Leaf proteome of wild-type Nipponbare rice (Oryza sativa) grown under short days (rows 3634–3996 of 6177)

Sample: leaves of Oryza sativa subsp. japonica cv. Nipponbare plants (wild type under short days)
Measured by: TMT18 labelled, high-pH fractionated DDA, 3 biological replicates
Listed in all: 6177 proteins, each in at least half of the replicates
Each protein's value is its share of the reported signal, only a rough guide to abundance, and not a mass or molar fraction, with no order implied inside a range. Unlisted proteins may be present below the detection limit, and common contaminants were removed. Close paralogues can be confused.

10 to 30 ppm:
gene_name	accession	protein
4CLL6	Q8RU95	4-coumarate--CoA ligase-like 6
ABCG36	Q0JLC5	ABC transporter G family member 36
ADF2	Q9AY76	Actin-depolymerizing factor 2
ADK-B	Q08480	Adenylate kinase 4
AGO1C	Q6K972	Protein argonaute 1C
AOX1C	Q8W855	Ubiquinol oxidase 1c, mitochondrial
ARD2	Q10RE5	Acireductone dioxygenase 2
BAMY2	Q10RZ1	Beta-amylase 2, chloroplastic
BGLU13	Q7XKV2	Beta-glucosidase 13
BGLU19	Q0DIT2	Beta-glucosidase 19
BGLU31	B7F7K7	Beta-glucosidase 31
BIP103	Q762B4	Proton pump-interactor BIP103
CAM3	Q0JNL7	Calmodulin-3
CDKC-1	Q6I5Y0	Cyclin-dependent kinase C-1
COX6b2	Q9FE02	Cytochrome c oxidase subunit
CPK18	Q0D715	Calcium-dependent protein kinase 18
EIF6	Q8GVF5	Eukaryotic translation initiation factor 6
EIN2	Q0D8I9	Protein ETHYLENE-INSENSITIVE 2
ERG3	Q0JBH9	Elicitor-responsive protein 3
ESV1	Q8H8C6	Protein EARLY STARVATION 1, chloroplastic
FCA	Q6K271	Flowering time control protein FCA
FEN1A	Q9SXQ6	Flap endonuclease 1-A
GCN5	Q338B9	Histone acetyltransferase GCN5
GCP2	A0A0N7KKA4	Probable tRNA N6-adenosine threonylcarbamoyltransferase
GOS2	Q0D5W6	Protein translation factor SUI1 homolog
HATB	Q6ES10	Probable histone acetyltransferase type B catalytic subunit
HSFA1	Q84T61	Heat stress transcription factor A-1
ILL7	Q8H3C9	IAA-amino acid hydrolase ILR1-like 7
IPK1	Q7XQZ6	Inositol-pentakisphosphate 2-kinase IPK1
IRL3	Q7XK44	Plant intracellular Ras-group-related LRR protein 3
ISA2	Q6AU80	Isoamylase 2, chloroplastic
KIN13A	B9FMJ3	Kinesin-like protein KIN-13A
KMK0024M20.27	Q5VM91	Os06g0158000 protein
LOC_Os03g01250	Q10T36	2-phosphoglycerate kinase, putative, expressed
LOC_Os03g01810	Q10SX2	Os03g0108400 protein
LOC_Os03g03570	Q8S5V3	Leucine-rich repeat transmembrane protein kinase, putative, expressed
LOC_Os03g05280	Q10RT8	Os03g0146000 protein
LOC_Os03g06139	Q10RJ4	ABC transporter family protein, putative, expressed
LOC_Os03g06340	Q10RH2	Os03g0159200 protein
LOC_Os03g09080	Q8H7M6	Os03g0190800 protein
LOC_Os03g10180	Q10QF7	Expressed protein
LOC_Os03g13750	Q10PB0	Endoplasmic reticulum transmembrane protein
LOC_Os03g14590	Q10P20	39 kDa EF-Hand containing protein, putative, expressed
LOC_Os03g14830	Q10NZ7	phosphomevalonate kinase
LOC_Os03g15930	Q10NL4	Ubiquitin thioesterase OTU1
LOC_Os03g16470	Q10NE9	Expressed protein
LOC_Os03g25390	Q10KU8	Novel plant SNARE 11, putative, expressed
LOC_Os03g25850	Q7Y168	Expressed protein
LOC_Os03g25980	Q10KN8	Os03g0376900 protein
LOC_Os03g30460	Q7Y1L1	Os03g0417900 protein
LOC_Os03g33580	Q75HB5	Mitotic checkpoint protein BUB3, putative, expressed
LOC_Os03g37270	Q10HZ8	Os03g0569900 protein
LOC_Os03g44660	Q60DI6	5'-nucleotidase
LOC_Os03g48710	Q10EV2	Expressed protein
LOC_Os03g49630	Q75I97	Expressed protein
LOC_Os03g52040	Q10DG3	Os03g0730400 protein
LOC_Os03g53720	Q10CW0	Os03g0748400 protein
LOC_Os03g53880	Q10CU2	Os03g0749800 protein
LOC_Os03g57130	Q10CF3	Cell differentiation protein rcd1, putative, expressed
LOC_Os03g57140	Q10CF2	Expressed protein
LOC_Os03g58060	Q6F378	5'-3' exoribonuclease
LOC_Os03g58970	Q75HJ8	Expressed protein
LOC_Os03g60700	Q10BK3	dolichyl-phosphate beta-glucosyltransferase
LOC_Os03g60810	Q852A9	Os03g0823000 protein
LOC_Os03g61130	Q94GF2	Os03g0826600 protein
LOC_Os03g63250	Q84LH7	Conserved oligomeric Golgi complex subunit 2
LOC_Os03g63370	Q851Z2	Os03g0850700 protein
LOC_Os03g63710	Q84T71	Os03g0854100 protein
LOC_Os10g08474	Q10A27	Cytochrome P450 family protein, expressed
LOC_Os10g20600	Q339K7	Os10g0346200 protein
LOC_Os10g22100	Q339E0	Expressed protein
LOC_Os10g33230	Q7XDI5	Os10g0470900 protein
LOC_Os10g35020	Q9FWV3	Glycosyltransferase, putative, expressed
LOC_Os10g35390	Q337H3	1-acyl-sn-glycerol-3-phosphate acyltransferase
LOC_Os10g35490	Q8W3F1	Epoxide hydrolase, putative, expressed
LOC_Os10g35940	Q337F3	Folylpolyglutamate synthase
LOC_Os10g36350	Q337D8	MSP domain containing protein, expressed
LOC_Os10g37980	Q8H0A1	Os10g0523700 protein
LOC_Os10g38030	Q8H096	Post-GPI attachment to proteins factor 3
LOC_Os10g43040	Q7X6P5	Ankyrin
LOC_Os11g05090	Q2RAK4	peptidylprolyl isomerase
LOC_Os11g06760	Q2RA28	Expressed protein
LOC_Os11g13810	Q2R859	Non-lysosomal glucosylceramidase
LOC_Os11g18044	Q2R726	Os11g0283500 protein
LOC_Os11g18880	Q53MH7	Os11g0293900 protein
LOC_Os11g25260	Q53KM3	GDA1/CD39 family protein, expressed
LOC_Os11g41610	Q7XZX4	40S ribosomal protein S29, putative, expressed
LOC_Os11g42540	Q2R0H5	Os11g0645200 protein
LOC_Os12g04180	Q2QY16	Os12g0136200 protein
LOC_Os12g06100	Q2QXG8	Os12g0157200 protein
LOC_Os12g06640	Q2QXB1	Expressed protein
LOC_Os12g07310	Q2QX37	Citrate binding protein, putative, expressed
LOC_Os12g25630	Q2QS20	Os12g0442800 protein
LOC_Os12g34330	Q2QPI8	Os12g0527800 protein
LOC_Os12g37910	Q2QNG2	GDSL-like Lipase/Acylhydrolase family protein, expressed
LOC_Os12g38150	Q2QND8	Os12g0569300 protein
LOC_Os12g39370	Q2QN09	Expressed protein
ML5	Q6EQX3	Protein MEI2-like 5
MRS2-A	Q9AUK4	Magnesium transporter MRS2-A, chloroplastic
NCBP	Q10NQ9	Eukaryotic translation initiation factor NCBP
NFYB3	Q60EQ4	Nuclear transcription factor Y subunit B-3
NFYC6	Q9XE33	Nuclear transcription factor Y subunit C-6
Os01g0116600	A0A0P0UXG8	Os01g0116600 protein
Os01g0138900	A0A5S6R7A1	Dipeptide epimerase
Os01g0139200	A0A5S6RDE4	Os01g0139200 protein
Os01g0143300	Q0JQR8	Os01g0143300 protein
Os01g0160800	Q9LGK6	rRNA N-glycosylase
Os01g0164600	Q942P9	Probable protein phosphatase 2C 1
Os01g0172600	A0A0P0UYV2	Os01g0172600 protein
Os01g0179300	A0A0P0UYV5	Os01g0179300 protein
Os01g0193600	Q9FEB7	Os01g0193600 protein
Os01g0208400	Q8LRI2	Os01g0208400 protein
Os01g0210300	Q0JPP8	Os01g0210300 protein
Os01g0214600	Q5QNJ0	Os01g0214600 protein
Os01g0217800	Q0JPK7	Os01g0217800 protein
Os01g0218700	Q5NAU5	Os01g0218700 protein
Os01g0232300	A0A0P0V0V2	ribonuclease Z
Os01g0256400	Q9SDK0	Dynein light chain
Os01g0304000	Q9FP55	60S ribosomal protein L29
Os01g0363900	Q5ZDB2	Os01g0363900 protein
Os01g0546800	Q8RYR4	Pectate lyase
Os01g0566900	A0A0P0V4C6	Os01g0566900 protein
Os01g0582400	Q0JLQ1	Os01g0582400 protein
Os01g0585700	Q0JLN7	Os01g0585700 protein
Os01g0588700	Q0JLM7	Splicing factor YJU2
Os01g0589100	Q5ZC74	Os01g0589100 protein
Os01g0605650	A0A0P0V517	Os01g0605650 protein
Os01g0616100	A0A0P0V581	Os01g0616100 protein
Os01g0655400	Q5SN81	Os01g0655400 protein
Os01g0666600	A2ZWB8	Os01g0666600 protein
Os01g0674100	Q0JKH6	Os01g0674100 protein
Os01g0681600	Q8LHF3	Os01g0681600 protein
Os01g0706000	Q94JE5	Os01g0706000 protein
Os01g0723600	Q8S2E5	Ribose-phosphate pyrophosphokinase 3, chloroplastic
Os01g0737800	Q0JJI1	Protein farnesyltransferase subunit beta
Os01g0752800	B9EZP9	Os01g0752800 protein
Os01g0758400	A0A0P0V8H0	Phosphatidate cytidylyltransferase
Os01g0764600	Q5JN10	Isopentenyl phosphate kinase
Os01g0803200	P09229	Cysteine proteinase inhibitor 1
Os01g0815700	Q5N755	Os01g0815700 protein
Os01g0857000	Q5N904	protein-serine/threonine phosphatase
Os01g0859200	Q94DD0	Os01g0859200 protein
Os01g0871500	A0A5S6RAJ7	Os01g0871500 protein
Os01g0873100	Q0JHB3	Os01g0873100 protein
Os01g0911300	Q0JGQ4	Os01g0911300 protein
Os01g0924600	Q0JGG6	Os01g0924600 protein
Os01g0937100	Q8S1V0	Os01g0937100 protein
Os01g0945800	Q5JKI1	Os01g0945800 protein
Os01g0973400	Q5JM88	Os01g0973400 protein
Os02g0108400	A0A0P0VDS0	Os02g0108400 protein
Os02g0113800	Q6Z7C7	Os02g0113800 protein
Os02g0114000	A0A0N7KEK0	Os02g0114000 protein
Os02g0119400	Q6YUT2	Os02g0119400 protein
Os02g0125000	Q6Z703	Os02g0125000 protein
Os02g0139100	Q6YXZ3	Os02g0139100 protein
Os02g0141000	Q6Z2W4	Putative gamma-glutamylcyclotransferase
Os02g0152800	Q0E3V3	DNA-directed RNA polymerase subunit
Os02g0178500	Q6ETM2	Os02g0178500 protein
Os02g0180100	Q6ETK2	Ubiquitin carboxyl-terminal hydrolase
Os02g0186400	Q6ZIG6	Os02g0186400 protein
Os02g0206100	Q67TS4	Glycosyltransferase
Os02g0217500	Q6Z6M0	Protein CLP1 homolog
Os02g0243300	Q6ESV8	Glycosyltransferase
Os02g0244600	Q6ESU4	Os02g0244600 protein
Os02g0326600	Q0E1L7	Os02g0326600 protein
Os02g0471500	Q6K6N7	Probable protein phosphatase 2C 14
Os02g0520800	Q6H4M9	Cytochrome b-c1 complex subunit Rieske, mitochondrial
Os02g0556800	Q6ZI79	Os02g0556800 protein
Os02g0557600	Q6YVX8	Os02g0557600 protein
Os02g0564000	Q6Z7F5	glutathione transferase
Os02g0597800	Q6K5K7	Os02g0597800 protein
Os02g0606000	A0A0P0VLH7	Os02g0606000 protein
Os02g0606100	A0A0P0VLQ3	Os02g0606100 protein
Os02g0608500	Q6K1X9	Os02g0608500 protein
Os02g0616100	Q6K8U3	Os02g0616100 protein
Os02g0621800	Q6K9N5	Long-chain-alcohol oxidase
Os02g0666600	Q6ESG7	Os02g0666600 protein
Os02g0668100	Q6ET88	Os02g0668100 protein
Os02g0708200	Q6YV21	Os02g0708200 protein
Os02g0714500	A0A0P0VNW9	Trafficking protein particle complex subunit 11
Os02g0717500	Q6ZGV7	Os02g0717500 protein
Os02g0720600	Q6Z674	Os02g0720600 protein
Os02g0722700	B7FAH5	Os02g0722700 protein
Os02g0726400	A0A0P0VP85	Os02g0726400 protein
Os02g0741900	Q6Z7R6	Os02g0741900 protein
Os02g0751600	Q6Z8J5	peptidylprolyl isomerase
Os02g0778400	Q6K7H2	UMP-CMP kinase 4
Os02g0816900	A0A0P0VRB1	Os02g0816900 protein
Os02g0833900	Q6EP33	Peroxidase
Os03g0224300	Q0DTU6	Trehalose 6-phosphate phosphatase
Os03g0283600	Q8H8U0	Cardiolipin synthase (CMP-forming)
Os03g0391400	Q0DRE3	phospholipase D
Os03g0418800	A0A0P0VYT3	Os03g0418800 protein
Os03g0731100	Q0DNW0	Os03g0731100 protein
Os03g0788300	Q6F3A8	Os03g0788300 protein
Os04g0102500	Q7XTB5	Os04g0102500 protein
Os04g0111225	A0A0P0W625	Os04g0111225 protein
Os04g0116600	Q7XT17	Os04g0116600 protein
Os04g0244800	Q7XWS9	Os04g0244800 protein
Os04g0350100	P0C579	Cysteine proteinase inhibitor 10
Os04g0382900	Q7XVC6	Os04g0382900 protein
Os04g0388800	Q0JDP0	Os04g0388800 protein
Os04g0405600	B7EF30	Os04g0405600 protein
Os04g0428900	Q0JD68	COP9 signalosome complex subunit 8
Os04g0444800	Q0JCX7	Os04g0444800 protein
Os04g0444900	Q7XUW3	PHD finger protein ALFIN-LIKE 4
Os04g0447100	Q7XV13	Putative lipoxygenase 5
Os04g0448600	Q7XV22	Gamma-glutamylcyclotransferase
Os04g0490500	A0A0P0WBX2	Os04g0490500 protein
Os04g0495300	Q0JC31	Os04g0495300 protein
Os04g0525600	Q0JBL5	ATP-dependent Clp protease proteolytic subunit
Os04g0589900	Q7XLZ6	AT-hook motif nuclear-localized protein
Os04g0594400	Q0JAJ6	Os04g0594400 protein
Os04g0599400	Q7X7A8	Phospholipid scramblase
Os04g0601400	Q7X806	Os04g0601400 protein
Os04g0609600	Q0JAA0	Probable protein phosphatase 2C 44
Os04g0641000	A0A0P0WFD3	DNA-directed RNA polymerase subunit beta
Os05g0101200	Q9FW35	Peroxisomal membrane protein PEX14
Os05g0113000	Q75L16	ACT domain-containing protein ACR
Os05g0154800	Q0DKM4	U1 small nuclear ribonucleoprotein A
Os05g0241000	Q60EV1	Os05g0241000 protein
Os05g0255600	Q60EF8	Os05g0255600 protein
Os05g0331200	Q5W745	NADH:ubiquinone reductase (non-electrogenic)
Os05g0381500	A0A0N7KKP2	Os05g0381500 protein
Os05g0393400	Q60ER3	Os05g0393400 protein
Os05g0411200	A0A0P0WM81	Os05g0411200 protein
Os05g0439400	Q75HW6	Os05g0439400 protein
Os05g0463500	A0A0P0WNI4	Os05g0463500 protein
Os05g0470800	A0A0P0WNS7	Os05g0470800 protein
Os05g0474400	Q65WW5	PRA1 family protein
Os05g0494900	Q0DH32	Os05g0494900 protein
Os05g0499800	A0A0P0WPB4	Glycosyltransferase
Os05g0508300	Q6L4X7	Os05g0508300 protein
Os05g0519800	Q6F2Z2	Os05g0519800 protein
Os05g0526400	Q65X89	Reticulon-like protein
Os05g0529200	Q65XC3	Os05g0529200 protein
Os05g0548100	Q5KQD2	Os05g0548100 protein
Os05g0557200	Q6I605	Os05g0557200 protein
Os05g0567800	Q688W0	Os05g0567800 protein
Os05g0587000	A0A0P0WRJ0	Os05g0587000 protein
Os05g0589000	B7E741	Os05g0589000 protein
Os06g0105600	A0A0P0WRX8	Os06g0105600 protein
Os06g0113150	A0A0P0WRG1	Os06g0113150 protein
Os06g0121800	A0A0P0WSC6	Os06g0121800 protein
Os06g0137300	Q5VPH6	Os06g0137300 protein
Os06g0215400	Q69TI3	Os06g0215400 protein
Os06g0264700	Q5Z6P5	Acylphosphatase
Os06g0273800	Q5VN14	signal peptidase I
Os06g0343600	Q5Z9X3	Glycosyltransferase
Os06g0474200	B7F9Q5	Os06g0474200 protein
Os06g0485100	Q67W46	Os06g0485100 protein
Os06g0495700	A0A0P0WXA2	Os06g0495700 protein
Os06g0499000	A0A0P0WWZ7	Os06g0499000 protein
Os06g0528700	Q5Z7A4	Flavin-containing monooxygenase
Os06g0557100	Q5Z7H5	Os06g0557100 protein
Os06g0591600	Q69XE4	Os06g0591600 protein
Os06g0609600	Q69V45	Os06g0609600 protein
Os06g0614300	Q69T18	TBCC domain-containing protein 1
Os06g0632700	Q0DAT1	Os06g0632700 protein
Os06g0664100	Q0DAB3	Os06g0664100 protein
Os06g0677500	Q655J4	Os06g0677500 protein
Os06g0701300	Q5Z8Y3	Os06g0701300 protein
Os06g0705100	Q5Z8V3	Os06g0705100 protein
Os07g0102300	Q0D977	Os07g0102300 protein
Os07g0162600	Q8GRZ3	Os07g0162600 protein
Os07g0164800	Q8LHS0	Os07g0164800 protein
Os07g0187700	Q6Z4F3	Os07g0187700 protein
Os07g0209100	Q6ZLJ9	galactinol--sucrose galactosyltransferase
Os07g0240600	Q7F0B2	Os07g0240600 protein
Os07g0295800	A0A0P0X4T3	Os07g0295800 protein
Os07g0456400	Q84YS0	Os07g0456400 protein
Os07g0508000	Q7XIR8	RNA helicase
Os07g0537000	Q7F1L6	Os07g0537000 protein
Os07g0541200	A0A0P0X777	Os07g0541200 protein
Os07g0575500	A0A0P0X7V8	Beta-hexosaminidase
Os07g0575900	Q6ZLA9	Os07g0575900 protein
Os07g0616200	Q8H3I6	beta-ketoacyl-[acyl-carrier-protein] synthase I
Os07g0632700	Q7XI54	Os07g0632700 protein
Os07g0647400	Q8LIF0	Os07g0647400 protein
Os07g0648266	A0A0P0X9Z1	Os07g0648266 protein
Os07g0668900	Q0D3S6	Os07g0668900 protein
Os07g0671800	A0A0P0XAA0	Os07g0671800 protein
Os07g0693700	Q0D3C7	Os07g0693700 protein
Os08g0110800	A0A0P0XBI1	Os08g0110800 protein
Os08g0112600	A0A0P0XB54	Os08g0112600 protein
Os08g0159100	Q7EZC8	Os08g0159100 protein
Os08g0299000	Q69LQ9	Os08g0299000 protein
Os08g0328300	Q6Z0H6	Os08g0328300 protein
Os08g0344100	Q6ZB59	Histone deacetylase
Os08g0395300	Q6ZKE1	AP complex subunit sigma
Os08g0416400	A0A0P0XFY6	Os08g0416400 protein
Os08g0434100	Q9FEG7	Os08g0434100 protein
Os08g0436000	Q6YWJ5	Os08g0436000 protein
Os08g0486200	Q6ZDR7	Os08g0486200 protein
Os08g0526400	Q0J4A3	Os08g0526400 protein
Os08g0542900	Q6ZJG0	Os08g0542900 protein
Os08g0543400	Q6ZBI7	Os08g0543400 protein
Os08g0558600	Q6YZI8	Os08g0558600 protein
Os09g0278700	Q6H5H8	Os09g0278700 protein
Os09g0308900	Q69N94	Os09g0308900 protein
Os09g0322200	A0A0P0XL58	Os09g0322200 protein
Os09g0339000	Q6ESN7	Os09g0339000 protein
Os09g0380000	A0A0P0XLW3	Os09g0380000 protein
Os09g0407700	A3BYP4	Os09g0407700 protein
Os09g0413700	Q6ES31	Os09g0413700 protein
Os09g0451700	Q0J1B9	Os09g0451700 protein
Os09g0482660	C7J6W5	Os09g0482660 protein
Os09g0482780	C7J6Y0	Os09g0482780 protein
Os09g0516300	Q69IL3	Os09g0516300 protein
Os09g0517700	Q69MT1	Os09g0517700 protein
Os09g0529900	Q69NF8	Os09g0529900 protein
Os09g0530500	A0A0P0XQG2	Os09g0530500 protein
Os09g0533400	Q0J032	Lon protease homolog 2, peroxisomal
Os09g0542200	Q651C1	Os09g0542200 protein
Os09g0544300	Q7XXN2	Os09g0544300 protein
Os09g0565400	Q650W4	Os09g0565400 protein
Os09g0565500	A0A0P0XRC0	Os09g0565500 protein
Os09g0567000	Q652L9	Os09g0567000 protein
Os09g0569100	Q652P6	Os09g0569100 protein
Os10g0443200	Q0IXE8	Os10g0443200 protein
Os10g0492900	A0A0P0XVP1	Alpha-galactosidase
Os10g0502400	P0C587	Glutamyl-tRNA reductase, chloroplastic
Os10g0556700	A0A0N7KS71	Os10g0556700 protein
Os11g0127800	A0A0P0XZB0	Os11g0127800 protein
Os11g0195100	A0A0P0Y079	Protein translocase subunit SecA
Os11g0285000	Q2R712	Achilleol B synthase
Os11g0425600	Q0IT26	Os11g0425600 protein
Os11g0546300	Q0IS87	Patatin
Os11g0690332	A0A0P0Y5J6	Os11g0690332 protein
Os12g0164600	Q0IPW0	Os12g0164600 protein
OsACR5	Q84TZ0	ACT domain-containing protein ACR
OSJNBb0043H23.11	Q75HT8	Os05g0222200 protein
OsRBP37	Q69UJ1	Os08g0116400 protein
P0034C09.1-2	Q5N7Q7	(Rice Genome Annotation Project) OsWAK10a - OsWAK receptor-like cytoplasmic kinase
P0035H10.18	Q9FP25	Os01g0303000 protein
P0416D03.38-1	Q0JQQ3	Os01g0147200 protein
P0460C04.33-1	Q5QLD9	V-type proton ATPase subunit a
P0506B12.18-1	A2ZZB8	Os01g0835500 protein
P0618H09.12	Q6ZDW8	Os07g0674400 protein
PHYA	Q10DU0	Phytochrome A
PNP2	Q6KAI0	Polyribonucleotide nucleotidyltransferase 2, mitochondrial
prx39	Q5U1Q4	Peroxidase
PYL10	Q7XBY6	Abscisic acid receptor PYL10
PYRC	Q0JJD1	Dihydroorotase, mitochondrial
RAB5A	Q0ILQ6	Ras-related protein Rab5A
RAC3	Q6Z808	Rac-like GTP-binding protein 3
RBP-208	Q6YZW2	RNA-binding protein 208
Rcb4	Q9AT30	Chitinase 2, putative, expressed
RPS21	P35687	Small ribosomal subunit protein eS21
SERR	Q7XSN8	Serine racemase
SHL2	Q8LHH9	Probable RNA-dependent RNA polymerase SHL2
SPL13	Q6Z461	Squamosa promoter-binding-like protein 13
SRP14	O04433	Signal recognition particle 14 kDa protein
SRP19	P49964	Signal recognition particle 19 kDa protein
SSRP1-B	Q65WY8	FACT complex subunit SSRP1-B
SWI3A	Q0JCC3	SWI/SNF complex subunit SWI3A homolog
TDC2	Q7XHL3	Tryptophan decarboxylase 2
TOP6B	Q6H442	DNA topoisomerase 6 subunit B
UAH	Q2QMN7	Ureidoglycolate hydrolase
VDAC6	Q10S27	Mitochondrial outer membrane protein porin 6
WDL1	Q7XXR3	GDSL esterase/lipase WDL1
XAT3	Q10I20	Alpha-1,3-arabinosyltransferase XAT3
XTH8	Q76BW5	Xyloglucan endotransglycosylase/hydrolase protein 8